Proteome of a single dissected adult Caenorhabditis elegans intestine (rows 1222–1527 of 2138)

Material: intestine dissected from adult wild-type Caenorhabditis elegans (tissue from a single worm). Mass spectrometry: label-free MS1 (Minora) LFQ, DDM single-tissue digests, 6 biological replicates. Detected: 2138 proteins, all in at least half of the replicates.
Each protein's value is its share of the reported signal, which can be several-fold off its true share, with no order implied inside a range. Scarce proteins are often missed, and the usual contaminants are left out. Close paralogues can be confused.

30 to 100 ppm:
Protein abhd-3.2 (abhd-3.2); Acyl-coenzyme A oxidase acox-1.3 (acox-1.3); ALG-1 INteracting protein (ain-1); Alpha-mannosidase (aman-2); ADP-ribosylation factor-like protein 1 (arl-1); ADP-ribosylation factor-like protein 8B (arl-8); Peptidase A1 domain-containing protein (asp-12); palmitoyl-protein hydrolase (ath-1); Lipase_3 domain-containing protein (B0035.13); Uncharacterized protein B0416.5 (B0416.5); Bublin coiled-coil protein (bbln-1); Glutathione S-transferase omega (C02D5.4); Thioredoxin domain-containing protein (C32D5.8); Semialdhyde_dh domain-containing protein (C33F10.14); Exportin-7 (C35A5.8); ER membrane protein complex subunit 7 homolog (C35D10.1); MARVEL domain-containing protein (C39H7.4); 60S ribosome subunit biogenesis protein NIP7 homolog (C43E11.9); Telo_bind domain-containing protein (C49A9.2); Conserved Cysteine/Glycine domain protein (ccg-1); CaDmium Responsive (cdr-4); Periplasmic protein (CELE_E04F6.9); Ribosome assembly factor mrt4 (CELE_F10E7.5); Serine protease K12H4.7 (CELE_F19C7.2); Chloride channel protein CLC-d (CELE_F28B3.10); DeHydrogenases, Short chain (CELE_F32A5.8); Rab5-interacting protein (CELE_F44E7.9); AAA domain-containing protein (CELE_F45D11.14); FAD_binding_2 domain-containing protein (CELE_F48E8.3).
Delta(3,5)-Delta(2,4)-dienoyl-CoA isomerase, mitochondrial (CELE_F58A6.1); Flo11 domain-containing protein (CELE_M28.10); Cytochrome b-c1 complex subunit 8 (CELE_R07E4.3); Cleft lip and palate transmembrane protein 1 homolog (CELE_R166.2); DUF4440 domain-containing protein (CELE_T02D1.8); HotDog ACOT-type domain-containing protein (CELE_T07D3.9); Lipase_3 domain-containing protein (CELE_T10B5.7); Phosphoenolpyruvate synthase (CELE_T21C9.6); GyrI-like domain-containing protein (CELE_T24H7.9); Kinesin motor domain-containing protein (CELE_T28C6.7); Epoxide hydrolase (CELE_W01A11.1); EKC/KEOPS complex subunit TPRKB (CELE_W03F8.4); Purple acid phosphatase (CELE_Y105C5B.15); ATP synthase mitochondrial F1 complex assembly factor 2 (CELE_Y116A8C.27); NADH dehydrogenase [ubiquinone] 1 alpha subcomplex subunit 4 (CELE_Y11D7A.10); Complex I-B12 (CELE_Y38E10A.24); Transmembrane 9 superfamily member (CELE_Y41D4A.4); GRASP55_65 domain-containing protein (CELE_Y42H9AR.1); CUB_2 domain-containing protein (CELE_Y46D2A.2); S-formylglutathione hydrolase (CELE_Y48G10A.1); TLC domain-containing protein (CELE_Y48G8AL.13); Lipase_3 domain-containing protein (CELE_Y49E10.18); C3H1-type domain-containing protein (CELE_Y53G8AR.9); Phosphatidylinositol transfer protein (CELE_Y54F10AR.1); Thioredoxin domain-containing protein (CELE_Y55F3AR.2); GLTP domain-containing protein (CELE_Y82E9BR.14); PKS_ER domain-containing protein (CELE_ZK829.7); Transmembrane 9 superfamily member (CELE_ZK858.6); Calcineurin-like EF-Hand Protein Family member (chpf-1).
C-type lectin domain-containing protein (clec-209); C-type lectin domain-containing protein (clec-85); Probable coatomer subunit zeta (copz-1); 2-methoxy-6-polyprenyl-1,4-benzoquinol methylase, mitochondrial (coq-5); Atypical kinase coq-8, mitochondrial (coq-8); Calponin-homology (CH) domain-containing protein (cpn-3); Catalase-2 (ctl-1); Derlin-1 (cup-2); D-aspartate oxidase 2 (ddo-2); DeHydrogenases, Short chain (dhs-14); Glutathione-independent glyoxalase DJR-1.1 (djr-1.1); Dynein light intermediate chain (dli-1); RRM domain-containing protein (drr-2); WD_REPEATS_REGION domain-containing protein (dyci-1); DYnein Light chain (Tctex type) (dylt-1); Enoyl-CoA Hydratase (ech-2); Enoyl-CoA Hydratase (ech-8); ELongin B (elb-1); Equilibrative Nucleoside Transporter (ent-1); Mitochondrial import inner membrane translocase subunit tim-16 (F45G2.8); Probable glutaryl-CoA dehydrogenase, mitochondrial (F54D5.7); Monoglyceride lipase faah-4 (faah-4); Solute carrier family 40 member (fpn-1.1); Ferritin (ftn-2); K Homology domain-containing protein (fubl-1); glutamine--fructose-6-phosphate transaminase (isomerizing) (gfat-1); Polypeptide N-acetylgalactosaminyltransferase 4 (gly-4); Guanine nucleotide-binding protein G(o) subunit alpha (goa-1); Aspartate aminotransferase (got-2.1).
Guanine nucleotide-binding protein subunit beta-1 (gpb-1); Probable glutathione S-transferase 6 (gst-6); HAlF transporter (PGP related) (haf-6); Huntington interacting protein related 1 (hipr-1); Heterogeneous nuclear ribonucleoprotein K homolog (hrpk-1); Heat shock protein Hsp-12.2 (hsp-12.2); SHSP domain-containing protein (hsp-25); Myosin motor domain-containing protein (hum-8); Eukaryotic translation initiation factor 4E-2 (ife-2); BTB domain-containing protein (ivns-1); Fatty acid-binding protein homolog 7 (lbp-7); Galectin (lec-12); Ras protein let-60 (let-60); Protein PTCD3 homolog, mitochondrial (let-630); Tropomyosin isoforms a/b/d/f (lev-11); Probable histone-binding protein lin-53 (lin-53); Lon protease homolog, mitochondrial (lonp-1); Lysozyme-like protein 2 (lys-2); Microtubule-Associated Protein Homolog (maph-1.2); Lysophospholipid acyltransferase (mboa-3); Mannosyl-oligosaccharide glucosidase (mogs-1); Mitochondrial Ribosomal Protein, Small (mrps-28); Probable methylenetetrahydrofolate reductase (NADPH) (mthf-1); Metaxin-2 homolog (mtx-2); MeValonate Kinase (mvk-1); BET1 homolog (nbet-1); cysteine desulfurase (nfs-1); KH domain-containing protein (nova-1); Transmembrane protein 33 homolog (npp-25).
NUCleoBindin homolog (nucb-1); CS domain-containing protein (nud-1); Odorant response abnormal protein 4 (odr-4); Ubiquitin thioesterase otubain-like (otub-1); phosphoenolpyruvate carboxykinase (GTP) (pck-1); ethanolamine-phosphate cytidylyltransferase (pcyt-2.1); Prefoldin subunit 2 (pfd-2); Probable prefoldin subunit 5 (pfd-5); Multidrug resistance protein pgp-1 (pgp-1); Peroxisomal Membrane Protein related (pmp-4); Protein phosphatase ppm-1.A (ppm-1.A); Protein phosphatase ppm-1.G (ppm-1.G); Probable protein phosphatase 2C T23F11.1 (ppm-2); Bifunctional 3'-phosphoadenosine 5'-phosphosulfate synthase pps-1 (pps-1); Orotate phosphoribosyltransferase (R12E2.11); Ras-related protein Rab-18 (rab-18); RAs-related GTP-binding protein A (raga-1); Probable rho GDP-dissociation inhibitor (rhi-1); Ras-like GTP-binding protein rhoA (rho-1); Probable DNA-directed RNA polymerases I, II, and III subunit RPABC3 (rpb-8); 26S proteasome non-ATPase regulatory subunit 4 (rpn-10); Ribosome biogenesis regulatory protein homolog (rrsr-1); Probable splicing factor, arginine/serine-rich 6 (rsp-6); Deoxynucleoside triphosphate triphosphohydrolase sahd-1 (sahd-1); Probable S-adenosylmethionine synthase 3 (sams-3); SCO (Yeast Suppressor of Cytochrome Oxidase deficiency) homolog (sco-1); Mitochondrial import inner membrane translocase subunit TIM50 (scpl-4); SNAP (Soluble NSF Attachment Protein) homolog (snap-1); PX domain-containing protein (snx-3).
Stomatin-like protein stl-1 (stl-1); Steroidogenic acute regulatory-like protein 1 (strl-1); TAil-Anchored Protein (taap-1); Transmembrane 9 superfamily member (tag-123); Mannose-1-phosphate guanylyltransferase catalytic subunit beta (tag-335); Tubulin alpha chain (tba-1); Cytotoxic granule-associated RNA binding protein tiar-1 (tiar-1); Translocase, Inner Mitochondrial Membrane (timm-23); Trehalase (tre-3); TransThyretin-Related family domain (ttr-17); TransThyretin-Related family domain (ttr-41); TransThyretin-Related family domain (ttr-45); Transthyretin-like protein 46 (ttr-46); TWinFilin actin binding protein homolog (twf-2); Ubiquitin-conjugating enzyme E2 ubc-18 (ubc-18); UDP-glucuronosyltransferase (ugt-16); Putative UDP-glucuronosyltransferase ugt-50 (ugt-50); AO66 ankyrin (unc-44); GAR domain-containing protein (vab-10); Related to yeast Vacuolar Protein Sorting factor (vps-20); Related to yeast Vacuolar Protein Sorting factor (vps-32.1); Enoyl-[acyl-carrier-protein] reductase, mitochondrial (W09H1.5); tRNA (guanine-N(7)-)-methyltransferase non-catalytic subunit (wdr-4); Importin N-terminal domain-containing protein (xpo-1); Density-regulated protein homolog (Y47D3A.21); Putative 6-phosphogluconolactonase (Y57G11C.3); Receptor expression-enhancing protein (yop-1).

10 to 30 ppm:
P-type domain-containing protein (aagr-1); ABC Transporter, Mitochondrial (abtm-1); Acyl-coenzyme A oxidase acox-3 (acox-3); Alpha-mannosidase (aman-1); AP-1 complex subunit gamma (apg-1); MHD domain-containing protein (apm-1); Actin-related protein 2/3 complex subunit (arx-3); Probable actin-related protein 2/3 complex subunit 4 (arx-6); Actin-related protein 2/3 complex subunit 5 (arx-7); Alpha-actinin, sarcomeric (atn-1); YtxH domain-containing protein (B0205.12); Tubulin beta chain (ben-1); EGF-like domain-containing protein (C01B10.6); Pyridoxal-dependent decarboxylase domain-containing protein 1 (C14H10.3); Transmembrane and coiled-coil domains protein 2 (C15H9.4); GRAM domain-containing protein (C18B2.4); Uncharacterized protein C18H9.6 (C18H9.6); Putative endoplasmic reticulum metallopeptidase 1-B (C44B7.11); Probable Hsp90 co-chaperone cdc37 (cdc-37); Cytidine deaminase (cdd-2); DeHydrogenases, Short chain (CELE_D1054.8); DUF3456 domain-containing protein (CELE_F01F1.15).
Apolipoprotein L3-like (CELE_F07F6.8); Ribulose-phosphate 3-epimerase (CELE_F08F8.7); Rieske domain-containing protein (CELE_F20D6.11); CYTH domain-containing protein (CELE_F35D11.4); OCIA domain-containing protein (CELE_F48C1.6); 28S ribosomal protein S36, mitochondrial (CELE_F48D6.4); Ovule protein (CELE_F54C9.3); Mitochondrial import inner membrane translocase subunit Tim21 (CELE_F56B3.11); Copper transport protein (CELE_F58G6.7); Ubiquitin carboxyl-terminal hydrolase (CELE_H34C03.2); Lysosomal cobalamin transporter (CELE_R12C12.9); CUB_2 domain-containing protein (CELE_T05E12.6); Secreted protein (CELE_T12D8.5); Lipase_GDSL domain-containing protein (CELE_W02B12.1); Protein KRI1 homolog (CELE_Y119D3B.21); Late endosomal/lysosomal adaptor and MAPK and MTOR activator 1 (CELE_Y45G5AL.1); Polysaccharide biosynthesis domain-containing protein (CELE_Y54E5A.5); AB hydrolase-1 domain-containing protein (CELE_Y73C8B.3); 2Fe-2S ferredoxin-type domain-containing protein (CELE_Y73F8A.27); MFS domain-containing protein (CELE_Y82E9BR.16); CSD domain-containing protein (cey-1); C-type LECtin (clec-186).
Ubiquinone biosynthesis monooxygenase COQ6, mitochondrial (coq-6); Cystatin cpi-2 (cpi-2); carnitine O-palmitoyltransferase (cpt-1); Serine carboxypeptidase ctsa-4.1 (ctsa-4.1); Thialysine N-epsilon-acetyltransferase (D2023.4); N-alpha-acetyltransferase daf-31 (daf-31); DeHydrogenases, Short chain (dhs-2); J domain-containing protein (dnj-16); MARVEL domain-containing protein (drr-1); Deoxyuridinetriphosphatase (dut-1); Microtubule End Binding Protein (ebp-1); Eukaryotic translation initiation factor 2A (eif-2A); Elongin-C (elc-1); Calcium load-activated calcium channel homolog (F22B5.10); Putative sphingolipid delta(4)-desaturase (F33D4.4); Probable signal recognition particle 19 kDa protein (F37F2.2); Facilitated glucose transporter protein 1 (fgt-1); Glutamate carboxypeptidase 2 homolog (gcp-2.1); Glutaredoxin domain-containing protein (glrx-22); Ground-like domain-containing protein (grd-5); Glutathione S-Transferase (gst-39); Glycogen [starch] synthase (gsy-1).
beta-N-acetylhexosaminidase (hex-2); Heterogeneous nuclear RibonucleoProtein U (hrpu-2); IMP Homolog (imph-1); Inositol 1,4,5-trisphosphate receptor itr-1 (itr-1); Putative NipSnap protein K02D10.1 (K02D10.1); KAP NTPase domain-containing protein (kdin-1); Casein kinase II subunit beta (kin-10); Kynureninase (kynu-1); Beta-lactamase domain-containing protein (lact-3); Leucine carboxyl methyltransferase 1 (lcmt-1); Late endosomal/lysosomal adaptor, Mapk (MAPK) and mToR (MTOR) activator homolog (lmtr-3); U6 snRNA-associated Sm-like protein LSm3 (lsm-3); LYSozyme (lys-6); Methylmalonic aciduria type A homolog, mitochondrial (mmaa-1); Multidrug resistance-associated protein 1 (mrp-4); 39S ribosomal protein L28, mitochondrial (mrpl-28); Mitochondrial Ribosomal Protein, Large (mrpl-37); Mitochondrial Ribosomal Protein, Large (mrpl-40); Small ribosomal subunit protein bS16m (mrps-16); Mitochondrial Ribosomal Protein, Small (mrps-22); Nuclear protein localization protein 4 homolog 2 (npl-4.2); Protein SEC13 homolog (npp-20).
UDP-N-acetylglucosamine/UDP-N-acetylgalactosamine transporter nstp-4 (nstp-4); Oxysterol-binding protein (obr-1); Ufm1-specific protease (odr-8); RRM domain-containing protein (pabp-2); Purple acid phosphatase (papl-1); Probable prefoldin subunit 4 (pfd-4); Prostaglandin E synthase 2 (pges-2); Intestinal acid PHOsphatase (pho-13); Intestinal acid PHOsphatase (pho-14); Serine/threonine-protein phosphatase 5 (pph-5); Peroxisome assembly protein 12 (prx-12); SSD domain-containing protein (ptr-21); PeroXisomal Membrane Protein homolog (pxmp-4); RAs-related GTP binding protein C homolog (ragc-1); RAL (Ras-related GTPase) homolog (ral-1); RING-type domain-containing protein (rcs-1); DEAD-box ATP-dependent RNA helicase rde-12 (rde-12); RPOLD domain-containing protein (rpac-40); Ribosomal protein S6 kinase beta (rsks-1); RuvB-like 1 (ruvb-1); SLY1 homolog (sly-1); Synaptobrevin-1 (snb-1).
V-SNARE coiled-coil homology domain-containing protein (snb-2); Probable small nuclear ribonucleoprotein E (snr-6); PX domain-containing protein (snx-6); MARVEL domain-containing protein (sph-1); Heat shock 70 kDa protein 13 (stc-1); SUPpressor (sup-46); Anamorsin homolog (T20B12.7); Translational Activator of Cytochrome c Oxidase (taco-1); Tubulin alpha chain (tba-7); Tubulin-specific chaperone A (tbca-1); Transmembrane protein 135 homolog (tmem-135); Protein-tyrosine sulfotransferase A (tpst-1); Probable thioredoxin-2 (trx-2); TransThyretin-Related family domain (ttr-24); TransThyretin-Related family domain (ttr-35); TransThyretin-Related family domain (ttr-6); DDRGK domain-containing protein 1 (ufbp-1); Putative UDP-glucuronosyltransferase ugt-48 (ugt-48); Putative UDP-glucuronosyltransferase ugt-58 (ugt-58); Protein vem-1 (vem-1); Zinc finger protein ZPR1 homolog (W03F9.1); xanthine dehydrogenase (xdh-1).
Beta-lactamase-like protein 2 homolog (Y53F4B.39); YKT6 (Yeast v-SNARE) homolog (ykt-6).